Phosphate carrier protein, mitochondrial (Mpcp1), Drosophila melanogaster [Q7JUS9]

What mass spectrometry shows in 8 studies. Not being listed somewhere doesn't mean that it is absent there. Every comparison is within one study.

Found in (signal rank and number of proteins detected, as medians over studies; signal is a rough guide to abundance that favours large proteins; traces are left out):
whole body: rank 32 of 4300 (2 studies, 28 to 36)
flight muscle: rank 42 of 2200 (1 study)
head: rank 180 of 5100 (2 studies, 130 to 220)
prepupa: rank 290 of 6900 (1 study)
larva: rank 380 of 5100 (2 studies, 360 to 390)
female reproductive tract: rank 230 of 1700 (1 study)

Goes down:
salm knockdown vs wild type — indirect flight muscles of adult Drosophila melanogaster — 5.5x (n=2)

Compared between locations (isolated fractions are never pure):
jump muscle vs flight muscle — Drosophila melanogaster — 36x lower (n=2)